## Solanum lycopersicum Large ribosomal subunit protein bL12c (A0A3Q7F9M7)

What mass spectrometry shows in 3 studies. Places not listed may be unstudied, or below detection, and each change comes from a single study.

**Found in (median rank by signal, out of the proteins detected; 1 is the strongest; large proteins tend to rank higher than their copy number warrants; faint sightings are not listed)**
- leaf  #400 of 2100 (1 study)
- stamen  #1100 of 2100 (1 study)

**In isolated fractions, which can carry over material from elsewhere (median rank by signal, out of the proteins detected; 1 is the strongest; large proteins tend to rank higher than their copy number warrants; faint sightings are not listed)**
- phloem exudate  #260 of 1900 (1 study)